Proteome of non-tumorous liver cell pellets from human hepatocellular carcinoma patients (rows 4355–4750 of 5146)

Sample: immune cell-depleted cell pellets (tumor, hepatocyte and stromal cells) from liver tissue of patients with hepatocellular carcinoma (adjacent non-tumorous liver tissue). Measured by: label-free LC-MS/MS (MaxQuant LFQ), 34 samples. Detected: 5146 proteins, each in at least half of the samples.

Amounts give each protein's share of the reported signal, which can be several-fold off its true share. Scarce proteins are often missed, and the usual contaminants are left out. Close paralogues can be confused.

gene name	description	share (ppm)	detected in
ENTPD1	Ectonucleoside triphosphate diphosphohydrolase 1	2.9	25/34
ARSB	Arylsulfatase B	2.9	28/34
PRODH	Proline dehydrogenase 1, mitochondrial	2.9	30/34
PIK3C3	Phosphatidylinositol 3-kinase catalytic subunit type 3	2.9	27/34
ZNF451	E3 SUMO-protein ligase ZNF451	2.9	25/34
SDHAF2	Succinate dehydrogenase assembly factor 2, mitochondrial	2.9	30/34
KIFBP	KIF-binding protein	2.9	24/34
CPTP	Ceramide-1-phosphate transfer protein	2.9	26/34
NT5DC3	5'-nucleotidase domain-containing protein 3	2.9	28/34
ITGA6	Integrin alpha-6	2.9	33/34
COMMD3	COMM domain-containing protein 3	2.9	24/34
TMEM87A	Transmembrane protein 87A	2.9	28/34
XPO5	Exportin-5	2.9	30/34
CYGB	Cytoglobin	2.9	22/34
CST3	Cystatin-C	2.9	20/34
NAA35	N-alpha-acetyltransferase 35, NatC auxiliary subunit	2.8	26/34
EBNA1BP2	Probable rRNA-processing protein EBP2	2.8	29/34
MOCOS	Molybdenum cofactor sulfurase	2.8	25/34
URB1	Nucleolar pre-ribosomal-associated protein 1	2.8	21/34
SAFB2	Scaffold attachment factor B2	2.8	28/34
LRRC14	Leucine-rich repeat-containing protein 14	2.8	22/34
RNASE6	Ribonuclease K6	2.8	22/34
SIN3A	Paired amphipathic helix protein Sin3a	2.8	28/34
UTP20	Small subunit processome component 20 homolog	2.8	25/34
SLC29A1	Equilibrative nucleoside transporter 1	2.8	29/34
SETD7	Histone-lysine N-methyltransferase SETD7	2.8	23/34
STAP2	Signal-transducing adaptor protein 2	2.8	27/34
MRPS18A	Large ribosomal subunit protein mL66	2.8	27/34
SPECC1L	Cytospin-A	2.8	19/34
ITSN2	Intersectin-2	2.8	21/34
RICTOR	Rapamycin-insensitive companion of mTOR	2.8	23/34
TAPBPL	Tapasin-related protein	2.8	21/34
USP8	Ubiquitin carboxyl-terminal hydrolase 8	2.8	29/34
IL1RN	Interleukin-1 receptor antagonist protein	2.8	21/34
DENR	Density-regulated protein	2.8	20/34
GPR108	Protein GPR108	2.8	24/34
CTBS	Di-N-acetylchitobiase	2.8	22/34
ST3GAL1	CMP-N-acetylneuraminate-beta-galactosamide-alpha-2,3-sialyltransferase 1	2.8	32/34
C1RL	Complement C1r subcomponent-like protein	2.8	30/34
GMEB1	Glucocorticoid modulatory element-binding protein 1	2.8	20/34
FCGR3A	Low affinity immunoglobulin gamma Fc region receptor III-A	2.7	20/34
SGSH	N-sulphoglucosamine sulphohydrolase	2.7	24/34
DCAF13	DDB1- and CUL4-associated factor 13	2.7	23/34
GRAMD4	GRAM domain-containing protein 4	2.7	22/34
F10	Coagulation factor X	2.7	23/34
LZTFL1	Leucine zipper transcription factor-like protein 1	2.7	22/34
RFC2	Replication factor C subunit 2	2.7	25/34
MSTO1	Protein misato homolog 1	2.7	17/34
DHFR	Dihydrofolate reductase	2.7	25/34
H1-4	Histone H1.4	2.7	20/34
TIMM22	Mitochondrial import inner membrane translocase subunit Tim22	2.7	21/34
PFKFB2	6-phosphofructo-2-kinase/fructose-2,6-bisphosphatase 2	2.7	25/34
DOCK10	Dedicator of cytokinesis protein 10	2.7	19/34
BLOC1S2	Biogenesis of lysosome-related organelles complex 1 subunit 2	2.7	24/34
SYNE3	Nesprin-3	2.7	26/34
PPP4R3B	Serine/threonine-protein phosphatase 4 regulatory subunit 3B	2.7	21/34
TMEM186	Transmembrane protein 186	2.7	24/34
CLGN	Calmegin	2.7	23/34
NIPBL	Nipped-B-like protein	2.7	21/34
NAA25	N-alpha-acetyltransferase 25, NatB auxiliary subunit	2.7	19/34
MTMR14	Phosphatidylinositol-3,5-bisphosphate 3-phosphatase MTMR14	2.7	25/34
GID8	Glucose-induced degradation protein 8 homolog	2.7	26/34
BCHE	Cholinesterase	2.7	20/34
MAGI1	Membrane-associated guanylate kinase, WW and PDZ domain-containing protein 1	2.7	20/34
USP19	Ubiquitin carboxyl-terminal hydrolase 19	2.7	24/34
VTI1B	Vesicle transport through interaction with t-SNAREs homolog 1B	2.7	21/34
PARP12	Protein mono-ADP-ribosyltransferase PARP12	2.7	26/34
TRAPPC10	Trafficking protein particle complex subunit 10	2.7	17/34
MBD2	Methyl-CpG-binding domain protein 2	2.7	20/34
SERPINE2	Glia-derived nexin	2.6	27/34
MRPL23	Large ribosomal subunit protein uL23m	2.6	22/34
UNG	Uracil-DNA glycosylase	2.6	25/34
FRYL	Protein furry homolog-like	2.6	24/34
PROZ	Vitamin K-dependent protein Z	2.6	23/34
RPAP1	RNA polymerase II-associated protein 1	2.6	22/34
TNFAIP2	Tumor necrosis factor alpha-induced protein 2	2.6	25/34
EXOC6	Exocyst complex component 6	2.6	25/34
OTUD4	OTU domain-containing protein 4	2.6	30/34
NHP2	H/ACA ribonucleoprotein complex subunit 2	2.6	24/34
ADCK5	Uncharacterized aarF domain-containing protein kinase 5	2.6	32/34
BNIP2	BCL2/adenovirus E1B 19 kDa protein-interacting protein 2	2.6	25/34
HSPA14	Heat shock 70 kDa protein 14	2.6	21/34
PVR	Poliovirus receptor	2.6	22/34
GGT7	Glutathione hydrolase 7	2.6	24/34
SYNPO2	Synaptopodin-2	2.6	25/34
FAM83H	Protein FAM83H	2.6	29/34
PIGR	Polymeric immunoglobulin receptor	2.6	27/34
FRY	Protein furry homolog	2.6	23/34
CSTF2	Cleavage stimulation factor subunit 2	2.6	23/34
NOL3	Nucleolar protein 3	2.6	24/34
RANBP6	Ran-binding protein 6	2.6	28/34
GJB1	Gap junction beta-1 protein	2.6	26/34
PHF6	PHD finger protein 6	2.6	30/34
THOC6	THO complex subunit 6	2.6	29/34
CASP10	Caspase-10	2.6	22/34
ATF1	Cyclic AMP-dependent transcription factor ATF-1	2.6	22/34
IGFALS	Insulin-like growth factor-binding protein complex acid labile subunit	2.6	21/34
TRAF2	TNF receptor-associated factor 2	2.6	32/34
MINDY1	Ubiquitin carboxyl-terminal hydrolase MINDY-1	2.6	26/34
DLGAP4	Disks large-associated protein 4	2.6	22/34
PODXL	Podocalyxin	2.6	27/34
SERPINA10	Protein Z-dependent protease inhibitor	2.6	22/34
METTL13	eEF1A lysine and N-terminal methyltransferase	2.6	27/34
C2CD5	C2 domain-containing protein 5	2.5	22/34
RABIF	Guanine nucleotide exchange factor MSS4	2.5	23/34
CPA1	Carboxypeptidase A1	2.5	20/34
ACAT1		2.5	20/34
RAF1	RAF proto-oncogene serine/threonine-protein kinase	2.5	28/34
ADISSP	Adipose-secreted signaling protein	2.5	24/34
DES	Desmin	2.5	22/34
EFEMP2	EGF-containing fibulin-like extracellular matrix protein 2	2.5	33/34
NF1	Neurofibromin	2.5	27/34
TCP11L1	T-complex protein 11-like protein 1	2.5	19/34
PARP4	Protein mono-ADP-ribosyltransferase PARP4	2.5	29/34
CPNE2	Copine-2	2.5	24/34
TBC1D22A	TBC1 domain family member 22A	2.5	26/34
KANK1	KN motif and ankyrin repeat domain-containing protein 1	2.5	24/34
PROCR	Endothelial protein C receptor	2.5	21/34
MSH6	DNA mismatch repair protein Msh6	2.5	25/34
OCRL	Inositol polyphosphate 5-phosphatase OCRL	2.5	23/34
AGO3	Protein argonaute-3	2.5	22/34
SCD	Stearoyl-CoA desaturase	2.5	26/34
DMAC2	Distal membrane-arm assembly complex protein 2	2.5	24/34
EXOSC7	Exosome complex component RRP42	2.5	22/34
GNG2	Guanine nucleotide-binding protein G(I)/G(S)/G(O) subunit gamma-2	2.5	19/34
MCM7	DNA replication licensing factor MCM7	2.5	27/34
FAM98C	Protein FAM98C	2.5	23/34
PRPF3	U4/U6 small nuclear ribonucleoprotein Prp3	2.5	22/34
MEPCE	7SK snRNA methylphosphate capping enzyme	2.5	24/34
LEMD3	Inner nuclear membrane protein Man1	2.5	27/34
ALG9	Alpha-1,2-mannosyltransferase ALG9	2.5	18/34
BLOC1S1	Biogenesis of lysosome-related organelles complex 1 subunit 1	2.5	20/34
FBXO3	F-box only protein 3	2.5	23/34
CAV2	Caveolin-2	2.5	30/34
DDX54	ATP-dependent RNA helicase DDX54	2.5	25/34
MPV17	Mitochondrial inner membrane protein Mpv17	2.5	22/34
IGLV3-19	Immunoglobulin lambda variable 3-19	2.5	25/34
SETD3	Actin-histidine N-methyltransferase	2.5	27/34
SMAD2	Mothers against decapentaplegic homolog 2	2.5	18/34
VWA5A	von Willebrand factor A domain-containing protein 5A	2.5	25/34
TLE1/TLE4	Transducin-like enhancer protein 1	2.4	22/34
MSI2	RNA-binding protein Musashi homolog 2	2.4	22/34
HMGN2	Non-histone chromosomal protein HMG-17	2.4	23/34
TMEM263	Transmembrane protein 263	2.4	24/34
KRTCAP2	Dolichyl-diphosphooligosaccharide--protein glycosyltransferase subunit KCP2	2.4	24/34
SLC16A2	Monocarboxylate transporter 8	2.4	19/34
SIPA1	Signal-induced proliferation-associated protein 1	2.4	24/34
ZCCHC8	Zinc finger CCHC domain-containing protein 8	2.4	23/34
RNF121/RNF175	E3 ubiquitin ligase RNF121	2.4	17/34
CTCF	Transcriptional repressor CTCF	2.4	30/34
RBM15	RNA-binding protein 15	2.4	23/34
ABRAXAS2	BRISC complex subunit Abraxas 2	2.4	25/34
DENND4C	DENN domain-containing protein 4C	2.4	29/34
RABEP2	Rab GTPase-binding effector protein 2	2.4	24/34
PTPRA	Receptor-type tyrosine-protein phosphatase alpha	2.4	30/34
CCDC124	Coiled-coil domain-containing protein 124	2.4	29/34
GZMH	Granzyme H	2.4	28/34
FOLH1/FOLH1B	Glutamate carboxypeptidase 2	2.4	31/34
QRICH1	Transcriptional regulator QRICH1	2.4	25/34
CHAMP1	Chromosome alignment-maintaining phosphoprotein 1	2.4	30/34
METTL3	N(6)-adenosine-methyltransferase catalytic subunit METTL3	2.4	31/34
THOC1	THO complex subunit 1	2.3	26/34
NES	Nestin	2.3	31/34
ZNF22	Zinc finger protein 22	2.3	31/34
TAB1	TGF-beta-activated kinase 1 and MAP3K7-binding protein 1	2.3	21/34
MAK16	Protein MAK16 homolog	2.3	20/34
IGFBP7	Insulin-like growth factor-binding protein 7	2.3	25/34
PEX12	Peroxisome assembly protein 12	2.3	29/34
IL33	Interleukin-33	2.3	24/34
TOMM40L	Mitochondrial import receptor subunit TOM40B	2.3	27/34
POLR2L	DNA-directed RNA polymerases I, II, and III subunit RPABC5	2.3	25/34
CASP7	Caspase-7	2.3	25/34
CRBN	Protein cereblon	2.3	22/34
CIAO2A	Cytosolic iron-sulfur assembly component 2A	2.3	22/34
COA5	Cytochrome c oxidase assembly factor 5	2.3	20/34
RWDD1	RWD domain-containing protein 1	2.3	18/34
SMPD1	Sphingomyelin phosphodiesterase	2.3	29/34
SMARCA1	SWI/SNF-related matrix-associated actin-dependent regulator of chromatin subfamily A member 1	2.3	20/34
ARL2	ADP-ribosylation factor-like protein 2	2.3	26/34
MAP3K7	Mitogen-activated protein kinase kinase kinase 7	2.3	23/34
GABARAPL1	Gamma-aminobutyric acid receptor-associated protein-like 1	2.3	18/34
POGZ	Pogo transposable element with ZNF domain	2.3	25/34
WDR45	WD repeat domain phosphoinositide-interacting protein 4	2.3	25/34
COA7	Cytochrome c oxidase assembly factor 7	2.3	25/34
ASCC2	Activating signal cointegrator 1 complex subunit 2	2.3	27/34
AMDHD2	N-acetylglucosamine-6-phosphate deacetylase	2.3	25/34
MRPL35	Large ribosomal subunit protein bL35m	2.3	22/34
DOCK11	Dedicator of cytokinesis protein 11	2.3	25/34
NCAPG	Condensin complex subunit 3	2.3	23/34
UBFD1	Ubiquitin domain-containing protein UBFD1	2.2	24/34
ANKHD1	Ankyrin repeat and KH domain-containing protein 1	2.2	26/34
ITGA2	Integrin alpha-2	2.2	23/34
PAK1	Serine/threonine-protein kinase PAK 1	2.2	20/34
ARGLU1	Arginine and glutamate-rich protein 1	2.2	19/34
GABPA	GA-binding protein alpha chain	2.2	23/34
WDR59	GATOR2 complex protein WDR59	2.2	31/34
AKAP8	A-kinase anchor protein 8	2.2	22/34
SIRPA/SIRPB1	Tyrosine-protein phosphatase non-receptor type substrate 1	2.2	22/34
RRP1B	Ribosomal RNA processing protein 1 homolog B	2.2	25/34
MORC3	MORC family CW-type zinc finger protein 3	2.2	21/34
PUM2	Pumilio homolog 2	2.2	23/34
SH3KBP1	SH3 domain-containing kinase-binding protein 1	2.2	23/34
CEACAM8	Cell adhesion molecule CEACAM8	2.2	30/34
SLC66A2	Solute carrier family 66 member 2	2.2	29/34
RBM27	RNA-binding protein 27	2.2	22/34
CTDP1	RNA polymerase II subunit A C-terminal domain phosphatase	2.2	24/34
EEF2K	Eukaryotic elongation factor 2 kinase	2.2	18/34
IGHV3-9/IGHV3-43D	Immunoglobulin heavy variable 3-9	2.2	20/34
DAPK3	Death-associated protein kinase 3	2.2	21/34
PPP1R12C	Protein phosphatase 1 regulatory subunit 12C	2.2	22/34
NMT2	Glycylpeptide N-tetradecanoyltransferase 2	2.2	26/34
NFYC	Nuclear transcription factor Y subunit gamma	2.2	21/34
IREB2	Iron-responsive element-binding protein 2	2.2	26/34
ZMIZ1	Zinc finger MIZ domain-containing protein 1	2.2	22/34
NUP43	Nucleoporin Nup43	2.2	22/34
TFPI	Tissue factor pathway inhibitor	2.2	25/34
NDUFAF8	NADH dehydrogenase [ubiquinone] 1 alpha subcomplex assembly factor 8	2.2	26/34
GOLGA4	Golgin subfamily A member 4	2.2	19/34
UNC13B	Protein unc-13 homolog B	2.2	22/34
UBE2E1/UBE2E2	Ubiquitin-conjugating enzyme E2 E1	2.2	21/34
NCKIPSD	NCK-interacting protein with SH3 domain	2.2	25/34
RBPMS	RNA-binding protein with multiple splicing	2.2	23/34
MAN1C1	Mannosyl-oligosaccharide 1,2-alpha-mannosidase IC	2.2	17/34
UBL4A	Ubiquitin-like protein 4A	2.2	27/34
MRPS33	Small ribosomal subunit protein mS33	2.2	22/34
PPP1R21	Protein phosphatase 1 regulatory subunit 21	2.2	22/34
PGM2L1	Glucose 1,6-bisphosphate synthase	2.2	22/34
TCF25	Ribosome quality control complex subunit TCF25	2.2	22/34
SLC46A1	Proton-coupled folate transporter	2.2	21/34
DOCK9	Dedicator of cytokinesis protein 9	2.1	20/34
FAS	Tumor necrosis factor receptor superfamily member 6	2.1	24/34
MCM2	DNA replication licensing factor MCM2	2.1	31/34
NHLRC1	E3 ubiquitin-protein ligase NHLRC1	2.1	21/34
SLC35A3	UDP-N-acetylglucosamine transporter	2.1	18/34
RABGAP1	Rab GTPase-activating protein 1	2.1	22/34
CCN5	CCN family member 5	2.1	17/34
RPAP3	RNA polymerase II-associated protein 3	2.1	21/34
IGKV1-8/IGKV1-9	Immunoglobulin kappa variable 1-8	2.1	20/34
ICMT	Protein-S-isoprenylcysteine O-methyltransferase	2.1	30/34
EXOSC5	Exosome complex component RRP46	2.1	22/34
ARHGEF40	Rho guanine nucleotide exchange factor 40	2.1	24/34
PSMG3	Proteasome assembly chaperone 3	2.1	25/34
ABCF2	ATP-binding cassette sub-family F member 2	2.1	26/34
MEAK7	MTOR-associated protein MEAK7	2.1	22/34
EXOSC1	Exosome complex component CSL4	2.1	25/34
NUMBL	Numb-like protein	2.1	18/34
GRWD1	Glutamate-rich WD repeat-containing protein 1	2.1	23/34
NIFK	MKI67 FHA domain-interacting nucleolar phosphoprotein	2.1	23/34
DOK2	Docking protein 2	2.1	22/34
PNO1	RNA-binding protein PNO1	2.1	23/34
EIF2D	Eukaryotic translation initiation factor 2D	2.1	25/34
INTS14	Integrator complex subunit 14	2.1	27/34
MRPL32	Large ribosomal subunit protein bL32m	2.1	22/34
DIP2A	Disco-interacting protein 2 homolog A	2.1	20/34
TRIP10	Cdc42-interacting protein 4	2.1	20/34
APOF	Apolipoprotein F	2.1	18/34
MCM4	DNA replication licensing factor MCM4	2.1	25/34
CYP4F22	Ultra-long-chain fatty acid omega-hydroxylase	2.1	23/34
MICALL2	MICAL-like protein 2	2.1	25/34
MT-ND1	NADH-ubiquinone oxidoreductase chain 1	2.1	19/34
GSKIP	GSK3B-interacting protein	2.1	20/34
MROH1	Maestro heat-like repeat-containing protein family member 1	2.1	23/34
CYBRD1	Plasma membrane ascorbate-dependent reductase CYBRD1	2.1	19/34
GPLD1	Phosphatidylinositol-glycan-specific phospholipase D	2.1	27/34
ABI3	ABI gene family member 3	2.1	20/34
SREK1	Splicing regulatory glutamine/lysine-rich protein 1	2.1	20/34
MRPL33	Large ribosomal subunit protein bL33m	2.1	20/34
RNF31	E3 ubiquitin-protein ligase RNF31	2	27/34
UTP4	U3 small nucleolar RNA-associated protein 4 homolog	2	25/34
MRPL30	Large ribosomal subunit protein uL30m	2	26/34
IL4I1	L-amino-acid oxidase	2	25/34
FNTB	Protein farnesyltransferase subunit beta	2	31/34
GULP1	PTB domain-containing engulfment adapter protein 1	2	20/34
POLR2K	DNA-directed RNA polymerases I, II, and III subunit RPABC4	2	20/34
TTC19	Tetratricopeptide repeat protein 19, mitochondrial	2	20/34
RELCH	RAB11-binding protein RELCH	2	19/34
EMG1	Ribosomal RNA small subunit methyltransferase NEP1	2	23/34
SYAP1	Synapse-associated protein 1	2	18/34
SIL1	Nucleotide exchange factor SIL1	2	23/34
WDR43	WD repeat-containing protein 43	2	20/34
L3HYPDH	Trans-3-hydroxy-L-proline dehydratase	2	18/34
PTS	6-pyruvoyl tetrahydrobiopterin synthase	2	26/34
AP1S2	AP-1 complex subunit sigma-2	2	22/34
WDR75	WD repeat-containing protein 75	2	21/34
SULT1C2	Sulfotransferase 1C2	2	27/34
PPFIA1	Liprin-alpha-1	2	28/34
DDX31	ATP-dependent DNA helicase DDX31	2	21/34
KANK3	KN motif and ankyrin repeat domain-containing protein 3	2	21/34
MKRN2	E3 ubiquitin-protein ligase makorin-2	2	19/34
CAMSAP3	Calmodulin-regulated spectrin-associated protein 3	2	17/34
HOOK3	Protein Hook homolog 3	2	26/34
WBP11	WW domain-binding protein 11	2	20/34
RFC5	Replication factor C subunit 5	2	25/34
SLC46A3	Lysosomal proton-coupled steroid conjugate and bile acid symporter SLC46A3	2	24/34
IGKV1D-39/IGKV1-39	Immunoglobulin kappa variable 1D-39	2	22/34
BMS1	Ribosome biogenesis protein BMS1 homolog	2	27/34
FRRS1	Ferric-chelate reductase 1	2	21/34
SLC43A1	Large neutral amino acids transporter small subunit 3	2	19/34
IRAK4	Interleukin-1 receptor-associated kinase 4	2	20/34
CAMKK2	Calcium/calmodulin-dependent protein kinase kinase 2	2	22/34
TMED3	Transmembrane emp24 domain-containing protein 3	2	22/34
SEPTIN5	Septin-5	2	21/34
TXNDC11	Thioredoxin domain-containing protein 11	2	22/34
SLC39A5	Zinc transporter ZIP5	2	22/34
FMNL3	Formin-like protein 3	1.9	20/34
CYRIA	CYFIP-related Rac1 interactor A	1.9	23/34
NMES1	Normal mucosa of esophagus-specific gene 1 protein	1.9	18/34
SLC25A17	Peroxisomal membrane protein PMP34	1.9	26/34
POLR1A	DNA-directed RNA polymerase I subunit RPA1	1.9	21/34
COPS7B	COP9 signalosome complex subunit 7b	1.9	18/34
RPP30	Ribonuclease P protein subunit p30	1.9	26/34
TSR1	Pre-rRNA-processing protein TSR1 homolog	1.9	23/34
PPAT	Amidophosphoribosyltransferase	1.9	20/34
DCAF7	DDB1- and CUL4-associated factor 7	1.9	22/34
POLDIP3	Polymerase delta-interacting protein 3	1.9	23/34
SYTL4	Synaptotagmin-like protein 4	1.9	24/34
SDAD1	Protein SDA1 homolog	1.9	26/34
CHCHD1	Small ribosomal subunit protein mS37	1.9	22/34
CD99L2	CD99 antigen-like protein 2	1.9	19/34
MAGED2	Melanoma-associated antigen D2	1.9	23/34
SRA1	Steroid receptor RNA activator 1	1.9	22/34
CLIP1	CAP-Gly domain-containing linker protein 1	1.9	21/34
FADS2	Acyl-CoA 6-desaturase	1.9	23/34
OLFML3	Olfactomedin-like protein 3	1.9	28/34
LPCAT1	Lysophosphatidylcholine acyltransferase 1	1.9	21/34
PRF1	Perforin-1	1.9	18/34
ARFGAP3	ADP-ribosylation factor GTPase-activating protein 3	1.9	18/34
PLEKHA5	Pleckstrin homology domain-containing family A member 5	1.9	22/34
PARVB	Beta-parvin	1.9	22/34
HDGFL2	Hepatoma-derived growth factor-related protein 2	1.9	22/34
LCK	Tyrosine-protein kinase Lck	1.9	17/34
TPST2	Protein-tyrosine sulfotransferase 2	1.9	26/34
GTF3C1	General transcription factor 3C polypeptide 1	1.9	20/34
TTC39C	Tetratricopeptide repeat protein 39C	1.9	24/34
AAK1	AP2-associated protein kinase 1	1.9	20/34
APOC4	Apolipoprotein C-IV	1.9	21/34
PIGN	GPI ethanolamine phosphate transferase 1	1.9	17/34
YIPF4	Protein YIPF4	1.9	20/34
SF3B4	Splicing factor 3B subunit 4	1.9	17/34
CCNK	Cyclin-K	1.9	23/34
RFC3	Replication factor C subunit 3	1.9	24/34
SHOC2	Leucine-rich repeat protein SHOC-2	1.9	22/34
GTPBP3	5-taurinomethyluridine-[tRNA] synthase subunit GTPB3, mitochondrial	1.8	18/34
SLC66A3	Solute carrier family 66 member 3	1.8	30/34
ASAP1	Arf-GAP with SH3 domain, ANK repeat and PH domain-containing protein 1	1.8	23/34
ATG5	Autophagy protein 5	1.8	20/34
SMARCB1	SWI/SNF-related matrix-associated actin-dependent regulator of chromatin subfamily B member 1	1.8	23/34
SPN	Leukosialin	1.8	21/34
TYW1/TYW1B	S-adenosyl-L-methionine-dependent tRNA 4-demethylwyosine synthase TYW1	1.8	21/34
SOAT1	Sterol O-acyltransferase 1	1.8	22/34
ADAMTSL2	ADAMTS-like protein 2	1.8	19/34
NCOA5	Nuclear receptor coactivator 5	1.8	20/34
QTRT2	Queuine tRNA-ribosyltransferase accessory subunit 2	1.8	19/34
THSD4	Thrombospondin type-1 domain-containing protein 4	1.8	27/34
SNW1	SNW domain-containing protein 1	1.8	20/34
IGF2BP3	Insulin-like growth factor 2 mRNA-binding protein 3	1.8	23/34
APAF1	Apoptotic protease-activating factor 1	1.8	22/34
SLC6A12	Sodium- and chloride-dependent betaine transporter	1.8	21/34
ZC3H14	Zinc finger CCCH domain-containing protein 14	1.8	19/34
MOB2	MOB kinase activator 2	1.8	17/34
NUP153	Nuclear pore complex protein Nup153	1.8	23/34
ANAPC7	Anaphase-promoting complex subunit 7	1.8	21/34
MYCBP	c-Myc-binding protein	1.8	17/34
TBCEL	Tubulin-specific chaperone cofactor E-like protein	1.8	21/34
YPEL5	Protein yippee-like 5	1.8	24/34
SCGN	Secretagogin	1.8	19/34
CDH13	Cadherin-13	1.8	20/34
CC2D1A	Coiled-coil and C2 domain-containing protein 1A	1.8	20/34
WDR48	WD repeat-containing protein 48	1.8	20/34
BABAM1	BRISC and BRCA1-A complex member 1	1.8	18/34
B3GAT3	Galactosylgalactosylxylosylprotein 3-beta-glucuronosyltransferase 3	1.7	19/34
TPRG1L	Tumor protein p63-regulated gene 1-like protein	1.7	18/34
ZNF148	Zinc finger protein 148	1.7	26/34
EOGT	EGF domain-specific O-linked N-acetylglucosamine transferase	1.7	29/34
WDR46	WD repeat-containing protein 46	1.7	18/34
CIDEB	Lipid transferase CIDEB	1.7	22/34
UTP3	Something about silencing protein 10	1.7	24/34
WDR13	WD repeat-containing protein 13	1.7	24/34
DNAJC17	DnaJ homolog subfamily C member 17	1.7	25/34
MOB3A	MOB kinase activator 3A	1.7	18/34
EPPK1	Epiplakin	1.7	26/34
NFIB	Nuclear factor 1 B-type	1.7	21/34
PHC2	Polyhomeotic-like protein 2	1.7	20/34
RGS10	Regulator of G-protein signaling 10	1.7	24/34
SERPINE1	Plasminogen activator inhibitor 1	1.7	21/34
SMYD5	Protein-lysine N-trimethyltransferase SMYD5	1.7	20/34
PUS10	tRNA pseudouridine synthase Pus10	1.7	24/34
PID1	PTB-containing, cubilin and LRP1-interacting protein	1.7	20/34
TFIP11	Tuftelin-interacting protein 11	1.7	18/34
MTMR9	Myotubularin-related protein 9	1.7	22/34
AKAP10	A-kinase anchor protein 10, mitochondrial	1.7	20/34
BAG3	BAG family molecular chaperone regulator 3	1.7	18/34
PADI4	Protein-arginine deiminase type-4	1.7	34/34
TOM1L2	TOM1-like protein 2	1.7	25/34
COL5A2	Collagen alpha-2(V) chain	1.7	26/34
COMMD6	COMM domain-containing protein 6	1.7	17/34